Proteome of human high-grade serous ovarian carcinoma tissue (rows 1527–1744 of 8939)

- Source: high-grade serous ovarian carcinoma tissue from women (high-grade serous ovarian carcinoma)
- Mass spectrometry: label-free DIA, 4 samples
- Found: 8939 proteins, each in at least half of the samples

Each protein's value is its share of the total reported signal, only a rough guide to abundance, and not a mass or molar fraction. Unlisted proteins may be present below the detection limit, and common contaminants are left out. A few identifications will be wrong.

| rank | gene name | name | abundance (ppm) |
| --- | --- | --- | --- |
| 1527 | ANP32E | Acidic leucine-rich nuclear phosphoprotein 32 family member E | 110 |
| 1528 | SRM | Spermidine synthase | 110 |
| 1529 | RBM14 | RNA-binding protein 14 | 110 |
| 1530 | DDX42 | ATP-dependent RNA helicase DDX42 | 110 |
| 1531 | FUNDC2 | FUN14 domain-containing protein 2 | 110 |
| 1532 | TOMM70 | Mitochondrial import receptor subunit TOM70 | 110 |
| 1533 | SNRPF | Small nuclear ribonucleoprotein F | 100 |
| 1534 | TMEM167A | Protein kish-A | 100 |
| 1535 | ACSL1 | Long-chain-fatty-acid--CoA ligase 1 | 100 |
| 1536 | TRIM25 | E3 ubiquitin/ISG15 ligase TRIM25 | 100 |
| 1537 | CHMP5 | Charged multivesicular body protein 5 | 100 |
| 1538 | ATP6V1E1 | V-type proton ATPase subunit E 1 | 100 |
| 1539 | TM9SF4 | Transmembrane 9 superfamily member 4 | 100 |
| 1540 | TAX1BP3 | Tax1-binding protein 3 | 100 |
| 1541 | NDUFA8 | NADH dehydrogenase [ubiquinone] 1 alpha subcomplex subunit 8 | 100 |
| 1542 | SERPINB9 | Serpin B9 | 100 |
| 1543 | LAMTOR1 | Ragulator complex protein LAMTOR1 | 100 |
| 1544 | EMC1 | ER membrane protein complex subunit 1 | 100 |
| 1545 | DYNC1I2 | Cytoplasmic dynein 1 intermediate chain 2 | 100 |
| 1546 | RANBP3 | Ran-binding protein 3 | 100 |
| 1547 | SCARB2 | Lysosome membrane protein 2 | 100 |
| 1548 | FAM136A | Protein FAM136A | 100 |
| 1549 | PRPS2 | Ribose-phosphate pyrophosphokinase 2 | 100 |
| 1550 | SERPINF2 | Alpha-2-antiplasmin | 100 |
| 1551 | NDUFC2 | NADH dehydrogenase [ubiquinone] 1 subunit C2 | 100 |
| 1552 | ARL6IP1 | ADP-ribosylation factor-like protein 6-interacting protein 1 | 100 |
| 1553 | DNM1L | Dynamin-1-like protein | 100 |
| 1554 | PARVA | Alpha-parvin | 100 |
| 1555 | MAVS | Mitochondrial antiviral-signaling protein | 100 |
| 1556 | CNBP | CCHC-type zinc finger nucleic acid binding protein | 100 |
| 1557 | NDRG2 | Protein NDRG2 | 100 |
| 1558 | PSME3 | Proteasome activator complex subunit 3 | 100 |
| 1559 | ADSL | Adenylosuccinate lyase | 100 |
| 1560 | GALE | UDP-glucose 4-epimerase | 100 |
| 1561 | TJP2 | Tight junction protein 2 | 100 |
| 1562 | ATP6V1G1 | V-type proton ATPase subunit G 1 | 100 |
| 1563 | TOMM5 | Mitochondrial import receptor subunit TOM5 homolog | 100 |
| 1564 | PPIH | Peptidyl-prolyl cis-trans isomerase H | 100 |
| 1565 | ACSL4 | Long-chain-fatty-acid--CoA ligase 4 | 100 |
| 1566 | LIMS1 | LIM and senescent cell antigen-like-containing domain protein 1 | 100 |
| 1567 | CMBL | Carboxymethylenebutenolidase homolog | 100 |
| 1568 | IGFBP7 | Insulin-like growth factor-binding protein 7 | 100 |
| 1569 | CPVL | Probable serine carboxypeptidase CPVL | 100 |
| 1570 | ZFYVE26 | Zinc finger FYVE domain-containing protein 26 | 100 |
| 1571 | FBLN1 | Fibulin-1 | 100 |
| 1572 | S100A2 | Protein S100-A2 | 100 |
| 1573 | TOMM6 | Mitochondrial import receptor subunit TOM6 homolog | 100 |
| 1574 | SLC25A51 | Mitochondrial nicotinamide adenine dinucleotide transporter SLC25A51 | 100 |
| 1575 | CLINT1 | Clathrin interactor 1 | 100 |
| 1576 | EMD | Emerin | 100 |
| 1577 | CHD4 | Chromodomain-helicase-DNA-binding protein 4 | 100 |
| 1578 | SRRM2 | Serine/arginine repetitive matrix protein 2 | 100 |
| 1579 | ARMT1 | Damage-control phosphatase ARMT1 | 100 |
| 1580 | ADD1 | Alpha-adducin | 100 |
| 1581 | C5 | Complement C5 | 100 |
| 1582 | PSIP1 | PC4 and SFRS1-interacting protein | 100 |
| 1583 | SEC23IP | SEC23-interacting protein | 100 |
| 1584 | CEPT1 | Choline/ethanolaminephosphotransferase 1 | 99 |
| 1585 | UBL5 | Ubiquitin-like protein 5 | 99 |
| 1586 | PDLIM5 | PDZ and LIM domain protein 5 | 99 |
| 1587 | MRPL45 | Large ribosomal subunit protein mL45 | 99 |
| 1588 | IGHV1-69 | Immunoglobulin heavy variable 1-69 | 99 |
| 1589 | ISYNA1 | Inositol-3-phosphate synthase 1 | 99 |
| 1590 | DNAJC8 | DnaJ homolog subfamily C member 8 | 99 |
| 1591 | EHD2 | EH domain-containing protein 2 | 99 |
| 1592 | M6PR | Cation-dependent mannose-6-phosphate receptor | 99 |
| 1593 | ENSA | Alpha-endosulfine | 99 |
| 1594 | FAT2 | Protocadherin Fat 2 | 99 |
| 1595 | APC2 | Adenomatous polyposis coli protein 2 | 99 |
| 1596 | H2AC21 | Histone H2A type 2-B | 99 |
| 1597 | PCBP3 | Poly(rC)-binding protein 3 | 98 |
| 1598 | GSDMD | Gasdermin-D | 98 |
| 1599 | TXLNA | Alpha-taxilin | 98 |
| 1600 | CADM1 | Cell adhesion molecule 1 | 98 |
| 1601 | LRRC47 | Leucine-rich repeat-containing protein 47 | 98 |
| 1602 | NIBAN2 | Protein Niban 2 | 98 |
| 1603 | PALLD | Palladin | 98 |
| 1604 | COPS8 | COP9 signalosome complex subunit 8 | 98 |
| 1605 | CNPY3 | Protein canopy homolog 3 | 98 |
| 1606 | ACTL6A | Actin-like protein 6A | 97 |
| 1607 | CPT1A | Carnitine O-palmitoyltransferase 1, liver isoform | 97 |
| 1608 | PSMD6 | 26S proteasome non-ATPase regulatory subunit 6 | 97 |
| 1609 | LAMC1 | Laminin subunit gamma-1 | 97 |
| 1610 | IGHV3-49 | Immunoglobulin heavy variable 3-49 | 97 |
| 1611 | SNRNP40 | U5 small nuclear ribonucleoprotein 40 kDa protein | 97 |
| 1612 | CD163 | Scavenger receptor cysteine-rich type 1 protein M130 | 97 |
| 1613 | RAP2B | Ras-related protein Rap-2b | 97 |
| 1614 | GFPT1 | Glutamine--fructose-6-phosphate aminotransferase [isomerizing] 1 | 97 |
| 1615 | BTF3 | Transcription factor BTF3 | 97 |
| 1616 | TTLL12 | Tubulin--tyrosine ligase-like protein 12 | 96 |
| 1617 | SNRPA | U1 small nuclear ribonucleoprotein A | 96 |
| 1618 | PTGR1 | Prostaglandin reductase 1 | 96 |
| 1619 | ACTBL2 | Beta-actin-like protein 2 | 96 |
| 1620 | JPT2 | Jupiter microtubule associated homolog 2 | 96 |
| 1621 | SYAP1 | Synapse-associated protein 1 | 96 |
| 1622 | RRAS | Ras-related protein R-Ras | 96 |
| 1623 | RANGAP1 | Ran GTPase-activating protein 1 | 96 |
| 1624 | MT-CO1 | Cytochrome c oxidase subunit 1 | 96 |
| 1625 | CRABP1 | Cellular retinoic acid-binding protein 1 | 96 |
| 1626 | UTRN | Utrophin | 96 |
| 1627 | NMI | N-myc-interactor | 96 |
| 1628 | CBX1 | Chromobox protein homolog 1 | 96 |
| 1629 | SUMF2 | Inactive C-alpha-formylglycine-generating enzyme 2 | 96 |
| 1630 | HSPH1 | Heat shock protein 105 kDa | 95 |
| 1631 | ABCF1 | ATP-binding cassette sub-family F member 1 | 95 |
| 1632 | HACD3 | Very-long-chain (3R)-3-hydroxyacyl-CoA dehydratase 3 | 95 |
| 1633 | TAP2 | Antigen peptide transporter 2 | 95 |
| 1634 | PLIN3 | Perilipin-3 | 95 |
| 1635 | LRSAM1 | E3 ubiquitin-protein ligase LRSAM1 | 95 |
| 1636 | AP1M1 | AP-1 complex subunit mu-1 | 95 |
| 1637 | CAB39L | Calcium-binding protein 39-like | 95 |
| 1638 | CLTB | Clathrin light chain B | 95 |
| 1639 | SLC3A2 | Amino acid transporter heavy chain SLC3A2 | 95 |
| 1640 | SH3GL1 | Endophilin-A2 | 95 |
| 1641 | NSFL1C | NSFL1 cofactor p47 | 95 |
| 1642 | ERLIN1 | Erlin-1 | 95 |
| 1643 | MOB1A | MOB kinase activator 1A | 94 |
| 1644 | EML4 | Echinoderm microtubule-associated protein-like 4 | 94 |
| 1645 | THYN1 | Thymocyte nuclear protein 1 | 94 |
| 1646 | ITPA | Inosine triphosphate pyrophosphatase | 94 |
| 1647 | MCM3 | DNA replication licensing factor MCM3 | 94 |
| 1648 | LETM1 | Mitochondrial proton/calcium exchanger protein | 94 |
| 1649 | PSMF1 | Proteasome inhibitor PI31 subunit | 94 |
| 1650 | ANKRD18B | Ankyrin repeat domain-containing protein 18B | 94 |
| 1651 | COA4 | Cytochrome c oxidase assembly factor 4 homolog, mitochondrial | 94 |
| 1652 | RIGI | Antiviral innate immune response receptor RIG-I | 94 |
| 1653 | CDIPT | CDP-diacylglycerol--inositol 3-phosphatidyltransferase | 94 |
| 1654 | ECHDC3 | Enoyl-CoA hydratase domain-containing protein 3, mitochondrial | 94 |
| 1655 | UBXN1 | UBX domain-containing protein 1 | 93 |
| 1656 | GBE1 | 1,4-alpha-glucan-branching enzyme | 93 |
| 1657 | EXOC3 | Exocyst complex component 3 | 93 |
| 1658 | SLC25A4 | ADP/ATP translocase 1 | 93 |
| 1659 | GGCT | Gamma-glutamylcyclotransferase | 93 |
| 1660 | TNPO2 | Transportin-2 | 93 |
| 1661 | OAT | Ornithine aminotransferase, mitochondrial | 93 |
| 1662 | RBM39 | RNA-binding protein 39 | 93 |
| 1663 | CSDE1 | Cold shock domain-containing protein E1 | 93 |
| 1664 | MPST | 3-mercaptopyruvate sulfurtransferase | 93 |
| 1665 | SCRIB | Protein scribble homolog | 93 |
| 1666 | CBX3 | Chromobox protein homolog 3 | 92 |
| 1667 | TRIR | Telomerase RNA component interacting RNase | 92 |
| 1668 | NUP210 | Nuclear pore membrane glycoprotein 210 | 92 |
| 1669 | AKAP12 | A-kinase anchor protein 12 | 92 |
| 1670 | TP53I3 | Quinone oxidoreductase PIG3 | 92 |
| 1671 | CYB5B | Cytochrome b5 type B | 92 |
| 1672 | TLN2 | Talin-2 | 92 |
| 1673 | NAA15 | N-alpha-acetyltransferase 15, NatA auxiliary subunit | 92 |
| 1674 | LSM6 | U6 snRNA-associated Sm-like protein LSm6 | 92 |
| 1675 | DDX23 | Probable ATP-dependent RNA helicase DDX23 | 92 |
| 1676 | CHMP2A | Charged multivesicular body protein 2a | 92 |
| 1677 | GMPPB | Mannose-1-phosphate guanylyltransferase catalytic subunit beta | 92 |
| 1678 | HEXA | Beta-hexosaminidase subunit alpha | 92 |
| 1679 | SLC25A12 | Electrogenic aspartate/glutamate antiporter SLC25A12, mitochondrial | 92 |
| 1680 | DUT | Deoxyuridine 5'-triphosphate nucleotidohydrolase, mitochondrial | 92 |
| 1681 | HTRA2 | Serine protease HTRA2, mitochondrial | 91 |
| 1682 | SF3B5 | Splicing factor 3B subunit 5 | 91 |
| 1683 | FHL2 | Four and a half LIM domains protein 2 | 91 |
| 1684 | NFXL1 | NF-X1-type zinc finger protein NFXL1 | 91 |
| 1685 | NUDCD2 | NudC domain-containing protein 2 | 91 |
| 1686 | REXO2 | Oligoribonuclease, mitochondrial | 91 |
| 1687 | NIT2 | Omega-amidase NIT2 | 91 |
| 1688 | SNTB2 | Beta-2-syntrophin | 91 |
| 1689 | POFUT1 | GDP-fucose protein O-fucosyltransferase 1 | 91 |
| 1690 | PRKAR2A | cAMP-dependent protein kinase type II-alpha regulatory subunit | 91 |
| 1691 | WDR33 | pre-mRNA 3' end processing protein WDR33 | 90 |
| 1692 | PAPSS1 | Bifunctional 3'-phosphoadenosine 5'-phosphosulfate synthase 1 | 90 |
| 1693 | ZRANB2 | Zinc finger Ran-binding domain-containing protein 2 | 90 |
| 1694 | NOP58 | Nucleolar protein 58 | 90 |
| 1695 | WASF2 | Actin-binding protein WASF2 | 90 |
| 1696 | PPP3CB | Serine/threonine-protein phosphatase 2B catalytic subunit beta isoform | 90 |
| 1697 | TNKS1BP1 | 182 kDa tankyrase-1-binding protein | 90 |
| 1698 | CTSH | Pro-cathepsin H | 90 |
| 1699 | LYZ | Lysozyme C | 90 |
| 1700 | STX7 | Syntaxin-7 | 90 |
| 1701 | SON | Protein SON | 90 |
| 1702 | NSDHL | Sterol-4-alpha-carboxylate 3-dehydrogenase, decarboxylating | 90 |
| 1703 | PYGL | Glycogen phosphorylase, liver form | 90 |
| 1704 | AFG3L2 | Mitochondrial inner membrane m-AAA protease component AFG3L2 | 90 |
| 1705 | ADPGK | ADP-dependent glucokinase | 90 |
| 1706 | PLOD3 | Multifunctional procollagen lysine hydroxylase and glycosyltransferase LH3 | 90 |
| 1707 | MCM2 | DNA replication licensing factor MCM2 | 90 |
| 1708 | TCEA1 | Transcription elongation factor A protein 1 | 90 |
| 1709 | GLB1 | Beta-galactosidase | 90 |
| 1710 | SACM1L | Phosphatidylinositol-3-phosphatase SAC1 | 89 |
| 1711 | OAS2 | 2'-5'-oligoadenylate synthase 2 | 89 |
| 1712 | GRPEL1 | GrpE protein homolog 1, mitochondrial | 89 |
| 1713 | VMA21 | Vacuolar ATPase assembly integral membrane protein VMA21 | 89 |
| 1714 | CCAR1 | Cell division cycle and apoptosis regulator protein 1 | 89 |
| 1715 | TPP2 | Tripeptidyl-peptidase 2 | 89 |
| 1716 | GNL1 | Guanine nucleotide-binding protein-like 1 | 89 |
| 1717 | GLRX5 | Glutaredoxin-related protein 5, mitochondrial | 89 |
| 1718 | COLGALT1 | Procollagen galactosyltransferase 1 | 89 |
| 1719 | LPCAT1 | Lysophosphatidylcholine acyltransferase 1 | 89 |
| 1720 | CYB5R1 | NADH-cytochrome b5 reductase 1 | 89 |
| 1721 | TBL1XR1 | F-box-like/WD repeat-containing protein TBL1XR1 | 89 |
| 1722 | IDH3B | Isocitrate dehydrogenase [NAD] subunit beta, mitochondrial | 89 |
| 1723 | PSMD10 | 26S proteasome non-ATPase regulatory subunit 10 | 89 |
| 1724 | IGHV1-2 | Immunoglobulin heavy variable 1-2 | 89 |
| 1725 | SLC35B2 | Adenosine 3'-phospho 5'-phosphosulfate transporter 1 | 89 |
| 1726 | FHL1 | Four and a half LIM domains protein 1 | 88 |
| 1727 | NUP155 | Nuclear pore complex protein Nup155 | 88 |
| 1728 | CYBA | Cytochrome b-245 light chain | 88 |
| 1729 | NDUFAF4 | NADH dehydrogenase [ubiquinone] 1 alpha subcomplex assembly factor 4 | 88 |
| 1730 | EIF4G2 | Eukaryotic translation initiation factor 4 gamma 2 | 88 |
| 1731 | LEMD2 | LEM domain-containing protein 2 | 88 |
| 1732 | HIGD1A | HIG1 domain family member 1A, mitochondrial | 88 |
| 1733 | FLNC | Filamin-C | 87 |
| 1734 | VAMP2 | Vesicle-associated membrane protein 2 | 87 |
| 1735 | RAB3GAP1 | Rab3 GTPase-activating protein catalytic subunit | 87 |
| 1736 | RTRAF | RNA transcription, translation and transport factor protein | 87 |
| 1737 | ERMP1 | Endoplasmic reticulum metallopeptidase 1 | 87 |
| 1738 | FAF2 | FAS-associated factor 2 | 87 |
| 1739 | CYFIP1 | Cytoplasmic FMR1-interacting protein 1 | 87 |
| 1740 | RELA | Transcription factor p65 | 87 |
| 1741 | EXOC4 | Exocyst complex component 4 | 87 |
| 1742 | PLSCR1 | Phospholipid scramblase 1 | 87 |
| 1743 | ARL8A | ADP-ribosylation factor-like protein 8A | 87 |
| 1744 | GRN | Progranulin | 87 |